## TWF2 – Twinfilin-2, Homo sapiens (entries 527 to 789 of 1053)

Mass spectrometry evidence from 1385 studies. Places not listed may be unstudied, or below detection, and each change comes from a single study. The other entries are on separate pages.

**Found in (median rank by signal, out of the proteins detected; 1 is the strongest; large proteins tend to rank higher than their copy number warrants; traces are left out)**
- iPSC-derived neurons  #1700 of 6600 (5 studies, 1100 to 3500)
- SQ20B cells  #1200 of 3200 (1 study)
- SeAx cells  #1200 of 3500 (1 study)
- HFFF-TERT fibroblasts (Homo sapiens with Human betaherpesvirus 5)  #1800 of 7000 (2 studies, 730 to 2800)
- adipocytes  #1300 of 3700 (2 studies, 290 to 2300)
- esophageal epithelium  #1100 of 2500 (1 study)
- entorhinal cortex  #1500 of 4800 (1 study)
- CA1 region of hippocampus  #1500 of 5300 (1 study)
- perirhinal cortex  #1500 of 4900 (1 study)
- OCI-Ly1 cells  #1900 of 7900 (1 study)
- 451Lu cells  #1300 of 4000 (1 study)
- iPSC-derived midbrain dopaminergic neurons  #1800 of 6800 (2 studies, 1500 to 2000)
- C-28/I2 cells  #1300 of 3800 (1 study)
- MIA PaCa-2 cells  #1500 of 5200 (11 studies, middle half 1300 to 1900)
- NB1 cells  #2000 of 8300 (2 studies, 1100 to 2800)
- uterine fluid  #1100 of 2400 (1 study)
- TT cells  #1900 of 8100 (1 study)
- Huh7 xenograft tumor (Homo sapiens with Mus musculus)  #1400 of 4400 (1 study)
- NIH:OVCAR-3 cells  #1500 of 4900 (1 study)
- teratoma  #1300 of 3400 (1 study)
- SW48 cells  #1300 of 3400 (1 study)
- SW480 and SW620 cells  #1300 of 3700 (1 study)
- skin  #1200 of 3200 (10 studies, middle half 1100 to 1300)
- thyroid gland  #1400 of 4100 (2 studies, 1200 to 1600)
- pluripotent stem cells  #1600 of 5600 (1 study)
- visceral adipose tissue  #1100 of 2400 (2 studies, 560 to 1600)
- Huh7 cells  #1900 of 7300 (10 studies, middle half 1400 to 2500)
- HFFF2 cells  #1800 of 6700 (1 study)
- white matter  #1600 of 5200 (2 studies, 1200 to 1900)
- K562 cells  #1700 of 6000 (22 studies, middle half 1500 to 1900)
- Caki-1 cells  #1000 of 2200 (3 studies, 630 to 1500)
- MFM223 and MDA-MB-231 cells  #1800 of 6900 (1 study)
- BEAS-2B cells  #1100 of 2500 (3 studies, 530 to 1600)
- ocular surface  #880 of 1600 (1 study)
- PNT1A cells  #1600 of 5300 (1 study)
- SUIT-2.028 cells  #920 of 1700 (1 study)
- H1688 cells  #1000 of 2200 (1 study)
- heart  #1200 of 2800 (5 studies, 1100 to 2100)
- HFFF2 cells (Homo sapiens with Human betaherpesvirus 5)  #1800 of 6800 (1 study)
- retinal pigment epithelium  #1900 of 7100 (1 study)
- RERF-LC-KJ cells  #1300 of 3300 (1 study)
- A431/CCKBR cells  #1300 of 3500 (1 study)
- subcutaneous adipose tissue  #1400 of 3900 (3 studies, 970 to 1400)
- high-grade glioma  #1500 of 4600 (1 study)
- drain fluid  #860 of 1500 (1 study)
- myotubes  #1100 of 2500 (3 studies, 910 to 1400)
- urine  #1100 of 2300 (1 study)
- MDA-MB-436 cells  #910 of 1600 (1 study)
- decidua  #980 of 1900 (1 study)
- WaGa cells (Homo sapiens with Merkel cell polyomavirus)  #1500 of 4200 (1 study)
- SK-OV-3 cells  #1500 of 4400 (4 studies, 470 to 2300)
- A431 cells  #2000 of 7900 (3 studies, 1300 to 2100)
- differentiated neural progenitor cells  #1700 of 5900 (1 study)
- thoracic aorta  #1900 of 6800 (1 study)
- 1BR3-hTERT cells  #2000 of 7400 (1 study)
- SK-BR-3 cells  #1700 of 5600 (3 studies, 1500 to 2000)
- pancreatic neuroendocrine neoplasm  #1900 of 7000 (1 study)
- H460 cells  #1800 of 6500 (1 study)
- glomeruli  #1400 of 4000 (2 studies, 1200 to 1700)
- neural progenitor cells  #1900 of 6500 (4 studies, 1200 to 2500)
- EBC-1 cells  #1900 of 7100 (1 study)
- SNU-387 cells  #1800 of 6300 (2 studies, 1500 to 2200)
- skull  #1700 of 5100 (1 study)
- oral squamous cell carcinoma  #1600 of 4600 (1 study)
- stratum corneum  #1400 of 3500 (1 study)
- B-ALL cells  #1000 of 1800 (1 study)
- craniopharyngioma  #1400 of 3600 (1 study)
- HLE-B3 cells  #1600 of 4600 (1 study)
- liver  #1600 of 4700 (19 studies, middle half 1300 to 2200)
- heart left ventricle  #1300 of 3100 (5 studies, 930 to 1600)
- substantia nigra  #1700 of 5000 (2 studies, 1400 to 2000)
- HPB-ALL cells  #1400 of 3200 (1 study)
- UMRC-2 cells  #1200 of 2400 (1 study)
- iPSC-derived cardiac cells  #2000 of 6800 (1 study)
- primary hepatocytes  #1700 of 4900 (3 studies, 1100 to 1800)
- kidney  #1300 of 3200 (5 studies, 1100 to 1800)
- jejunal mucosa  #1900 of 6400 (1 study)
- VM-Cub-1 cells  #1200 of 2400 (1 study)
- cerebral organoids  #1900 of 6100 (7 studies, 1100 to 2500)
- iPSC-derived podocytes  #1400 of 3400 (1 study)
- LUHMES cells  #1700 of 4700 (2 studies, 1400 to 2000)
- gastric tumor stroma  #950 of 1500 (1 study)
- anus  #1200 of 2600 (1 study)
- glomerulus  #1000 of 1800 (4 studies, 530 to 1800)
- EGI-1 cells  #1900 of 5800 (1 study)
- renal proximal tubular epithelial cells (Homo sapiens with BK polyomavirus)  #2100 of 7500 (1 study)
- surgical drain fluid  #1000 of 1700 (1 study)
- melanoma tumor  #1300 of 2700 (1 study)
- ovary  #1500 of 3600 (2 studies, 1300 to 1700)
- air-liquid interface bronchial epithelial cultures (Homo sapiens with Rhinovirus C)  #1100 of 1900 (1 study)
- CHLA-266 cells  #1300 of 2700 (1 study)
- intervertebral disc (Homo sapiens with Mycobacterium tuberculosis)  #920 of 1400 (1 study)
- urothelial cells (Homo sapiens with BK polyomavirus)  #2100 of 7500 (1 study)
- MDA-MB-231-LM2 cells  #1800 of 5600 (1 study)
- colon cancer cells  #1900 of 6100 (1 study)
- stem cell-derived cardiomyocyte aggregates  #1600 of 4000 (1 study)
- duodenum  #960 of 1500 (1 study)
- esophagus  #1700 of 4600 (4 studies, 1200 to 2000)
- MOLT-4 cells  #1900 of 5600 (2 studies, 1600 to 2100)
- SUM159PT cells  #1900 of 5600 (5 studies, 1000 to 2800)
- tumor  #2000 of 6200 (1 study)
- 2-cell embryo  #1900 of 6100 (1 study)
- renal proximal tubular epithelial cells  #2200 of 7500 (1 study)
- SK-N-BE(2) cells (Homo sapiens with Human alphaherpesvirus 3)  #1900 of 5600 (1 study)
- telencephalic organoids  #1900 of 5900 (1 study)
- tear fluid  #1400 of 3000 (5 studies, 820 to 1500)
- SK-N-BE(2) cells  #2000 of 6600 (2 studies, 2000 to 2100)
- left ventricle myocardium  #1300 of 2700 (2 studies, 670 to 2000)
- testis  #1900 of 5700 (1 study)
- neural stem cells  #2300 of 8400 (2 studies, 2200 to 2400)
- MKN cells  #1200 of 2200 (1 study)
- HFFF-TERT fibroblasts (Homo sapiens with human cytomegalovirus)  #1900 of 5800 (1 study)
- cultured breast cell line  #2100 of 6900 (1 study)
- pheochromocytoma cells  #1500 of 3600 (1 study)
- cardiac microtissue  #1500 of 3300 (1 study)
- 22Rv1 cells  #1900 of 5600 (6 studies, 310 to 3200)
- JSQ-3 cells  #1500 of 3300 (1 study)
- hepatocytes  #1500 of 3500 (7 studies, 1300 to 2500)
- patient-derived tumoroids  #2100 of 6600 (1 study)
- HEK293 cells  #2000 of 6000 (43 studies, middle half 1500 to 2300)
- Huh7 cells (Homo sapiens with Severe acute respiratory syndrome coronavirus 2)  #2000 of 5900 (2 studies, 540 to 3400)
- HMC3 cells  #2300 of 8100 (2 studies, 810 to 3800)
- brainstem  #1600 of 4000 (1 study)
- H9 embryonic stem cells  #1700 of 4600 (1 study)
- A549-hACE2 cells (Homo sapiens with Severe acute respiratory syndrome coronavirus 2)  #2100 of 6700 (1 study)
- A549-hACE2 cells  #2200 of 6700 (1 study)
- SiHa cells (Homo sapiens with Human papillomavirus type 16)  #1600 of 3900 (1 study)
- 293T cells  #1900 of 5400 (2 studies, 1000 to 2900)
- KM12L4a cells  #2000 of 5600 (1 study)
- medulloblastoma  #2300 of 7700 (2 studies, 980 to 3600)
- prostate cancer cells  #2200 of 7100 (3 studies, 1100 to 3500)
- triple-negative breast cancer cells  #1300 of 2300 (1 study)
- HEK293A cells  #1800 of 4400 (1 study)
- A549 cells (Homo sapiens with Simian adenovirus Y25 with Severe acute respiratory syndrome coronavirus 2)  #2100 of 6400 (1 study)
- hCMEC/D3 cells  #2000 of 5500 (2 studies, 1700 to 2200)
- fibroblastic foci  #1200 of 2000 (2 studies, 850 to 1500)
- Huh7 cells (Homo sapiens with SARS coronavirus)  #2100 of 6500 (1 study)
- temporal cortex  #1900 of 4800 (2 studies, 1600 to 2100)
- colorectal adenoma  #1900 of 5200 (2 studies, 1500 to 2400)
- bone marrow plasma cells  #1800 of 4400 (2 studies, 1500 to 2100)
- amygdala  #1100 of 1700 (1 study)
- gingival fibroblasts (Homo sapiens with Human alphaherpesvirus 1)  #1900 of 5200 (1 study)
- iPSC-derived cortical neurons  #2000 of 5500 (2 studies, 1500 to 2500)
- SK-N-BE(2)-C cells  #1800 of 4700 (1 study)
- alveolar type 2 epithelial cells  #1400 of 2600 (1 study)
- T-REx-293 cells  #2300 of 7100 (2 studies, 1800 to 2800)
- embryoid bodies  #2300 of 7200 (1 study)
- Calu-3 cells  #2300 of 7400 (2 studies, 1200 to 3500)
- urothelial cells  #2300 of 7500 (1 study)
- Huh1 cells  #2100 of 5900 (2 studies, 2000 to 2200)
- epidermal keratinocytes  #1400 of 2600 (2 studies, 640 to 2100)
- HFE145 cells  #1300 of 2400 (1 study)
- Burkitt lymphoma tumor  #1900 of 4900 (1 study)
- LNCaP-abl cells  #1200 of 1900 (1 study)
- HK-2 cells  #1900 of 4600 (2 studies, 1000 to 2700)
- NCI-H1568 cells  #2300 of 7200 (1 study)
- HCC1937 cells  #1800 of 4100 (1 study)
- epithelial cells  #1500 of 2900 (1 study)
- B cells  #1800 of 4400 (2 studies, 940 to 2800)
- Huh-7 Lunet cells  #1400 of 2700 (1 study)
- cardiac organoids  #2000 of 5100 (2 studies, 1900 to 2100)
- pancreatic islets  #1900 of 4700 (3 studies, 1500 to 3100)
- trophoblast stem cells  #2000 of 5200 (2 studies, 1300 to 2700)
- myocardium  #1500 of 2800 (1 study)
- exocrine pancreas parenchyma  #1400 of 2500 (1 study)
- olfactory bulb  #1500 of 3000 (2 studies, 1000 to 2100)
- jejunal enterocytes  #2200 of 6200 (1 study)
- imBMEP-A cells  #1700 of 3500 (1 study)
- gastric cancer cell lines  #2400 of 7500 (1 study)
- rectal cancer  #1800 of 4000 (1 study)
- granulosa cells  #1800 of 4000 (4 studies, 1500 to 2200)
- olfactory mucosa  #1600 of 3300 (1 study)
- frontal lobe  #1600 of 3000 (1 study)
- iPSC-derived neuronal cells  #2500 of 7600 (1 study)
- pancreas  #1900 of 4400 (4 studies, 1700 to 2700)
- brain organoids (Homo sapiens with Oropouche virus)  #2100 of 5200 (1 study)
- CaOV3 cells  #2100 of 5000 (1 study)
- Caco-2 cells  #2000 of 4900 (6 studies, 690 to 3300)
- adrenal gland  #2300 of 6300 (3 studies, 1600 to 2800)
- hippocampal graft (Homo sapiens with Mus musculus)  #2600 of 7600 (1 study)
- thrombus  #1400 of 2300 (1 study)
- sperm  #2100 of 5000 (4 studies, 970 to 2800)
- GP2d cells  #2300 of 6200 (1 study)
- placental villi (Homo sapiens with Zika virus)  #1700 of 3200 (1 study)
- HepaRG cells  #1400 of 2200 (2 studies, 1400 to 1500)
- HBLAK cells  #1500 of 2400 (1 study)
- ACH-3P cells  #1500 of 2600 (1 study)
- lymph node  #1400 of 2000 (1 study)
- PL45 cells  #1500 of 2500 (1 study)
- QBI-293 cells  #2500 of 7000 (1 study)
- amnion  #1400 of 2100 (1 study)
- T47D cells  #2300 of 5300 (4 studies, 1300 to 2600)
- PeTa cells  #1900 of 3700 (1 study)
- prostate  #2100 of 4700 (2 studies, 1600 to 2700)
- iPSC-derived neural cells  #2800 of 8300 (1 study)
- astrocytes (Homo sapiens with Severe acute respiratory syndrome coronavirus 2)  #2300 of 5600 (1 study)
- kidney cortex  #2100 of 4600 (2 studies, 2100 to 2200)
- prostate tumor orthograft (Homo sapiens with Mus musculus)  #1600 of 2700 (1 study)
- double-positive cells  #2400 of 5800 (1 study)
- ovarian carcinoma  #2100 of 4400 (1 study)
- iPSC-derived retinal pigment epithelium  #2700 of 7600 (1 study)
- SNU-423 cells  #2600 of 6600 (1 study)
- meninges  #1700 of 2800 (2 studies, 1200 to 2100)
- HPDE cells  #1600 of 2500 (1 study)
- MCF-7 cells  #2300 of 5000 (25 studies, middle half 1900 to 2500)
- placental villi  #1800 of 3200 (1 study)
- 293T cells (Homo sapiens with Severe acute respiratory syndrome coronavirus 2)  #2800 of 7600 (1 study)
- A673 cells  #2500 of 5900 (2 studies, 2400 to 2600)
- HSMM-C3 cells  #2100 of 4100 (1 study)
- neurons  #2500 of 5800 (1 study)
- astrocytes (Homo sapiens with Human immunodeficiency virus 1 with Severe acute respiratory syndrome coronavirus 2)  #2400 of 5600 (1 study)
- LNCaP cells  #2600 of 6300 (4 studies, 1200 to 5000)
- A549 cells (Homo sapiens with Human adenovirus C serotype 5)  #2400 of 5600 (1 study)
- RC-K8 cells  #2900 of 7800 (1 study)
- ABC-1 cells  #1900 of 3300 (1 study)
- spleen  #1900 of 3200 (1 study)
- ovarian clear cell carcinoma cells  #2600 of 6100 (1 study)
- Caco-2 cells (Homo sapiens with Severe acute respiratory syndrome coronavirus 2)  #2400 of 5100 (4 studies, 1200 to 3300)
- VCaP cells  #2700 of 6300 (2 studies, 2500 to 2800)
- iPSC-derived dopaminergic neurons  #3200 of 8800 (1 study)
- Hep3B2.1-7 cells  #2700 of 6600 (1 study)
- OVSAHO cells  #2400 of 5000 (1 study)
- germinal vesicle oocytes  #2700 of 6000 (1 study)
- differentiated neurons  #1900 of 3200 (1 study)
- HCT-15 cells  #2500 of 5400 (1 study)
- dental plaque (microbial community with Homo sapiens)  #1700 of 2500 (1 study)
- brainstem organoids  #1900 of 3000 (1 study)
- amniotic fluid cells  #1800 of 2700 (1 study)
- diffuse intrinsic pontine glioma cells  #2000 of 3300 (1 study)
- medulla oblongata  #1900 of 2900 (1 study)
- OV231 cells  #3000 of 7200 (1 study)
- BE(2)-C cells  #2600 of 5400 (2 studies, 2200 to 3100)
- neuroblastoma cells  #2200 of 3800 (1 study)
- HGEK-16 gingival keratinocytes (Homo sapiens with Aggregatibacter aphrophilus)  #2100 of 3300 (1 study)
- blood  #2100 of 3400 (1 study)
- proximal tubular epithelial cells  #2900 of 6400 (1 study)
- HaCaT cells (Homo sapiens with Human alphaherpesvirus 1)  #2800 of 5800 (1 study)
- skin tumor  #3000 of 6500 (1 study)
- motor cortex  #2100 of 3000 (1 study)
- iPSC-derived cardioids  #2500 of 4600 (1 study)
- exocrine pancreas  #2900 of 5800 (2 studies, 2700 to 3000)
- kidney tubulointerstitium  #3100 of 6800 (1 study)
- skull bone marrow  #2500 of 4300 (1 study)
- occipital artery  #2500 of 4200 (1 study)
- HGEK-16 gingival keratinocytes  #2100 of 3100 (1 study)
- Flp-In T-REx 293 cells  #3600 of 8300 (1 study)
- HGEK-16 gingival keratinocytes (Homo sapiens with Aggregatibacter actinomycetemcomitans)  #2300 of 3300 (1 study)
- Ewing sarcoma cells  #3400 of 7300 (1 study)
- colon goblet cells  #3200 of 6800 (1 study)
- temporal artery  #2600 of 4200 (1 study)
- fibroblasts (Homo sapiens with Human betaherpesvirus 5)  #3300 of 6900 (1 study)
- Flp-In 293 cells  #3500 of 7700 (1 study)
- fibroblasts (Homo sapiens with Murine respirovirus)  #3400 of 7300 (1 study)
- bile duct  #2700 of 4600 (1 study)
- MDA-MB-415 cells  #2600 of 4000 (1 study)
- HEK293 Flp-In cells  #3700 of 8400 (1 study)
- Huh7 cells (Homo sapiens with MERS coronavirus)  #3400 of 6900 (1 study)
- medulloblastoma tumor  #3700 of 8300 (1 study)
- mammary xenograft tumor (Homo sapiens with Mus musculus)  #3700 of 8100 (1 study)
- pelvis bone marrow  #3100 of 5500 (1 study)
- PEO1 cells  #3300 of 6300 (1 study)
- BeWo b30 cells  #2700 of 4000 (1 study)
- stem cell-derived islets  #2900 of 4700 (1 study)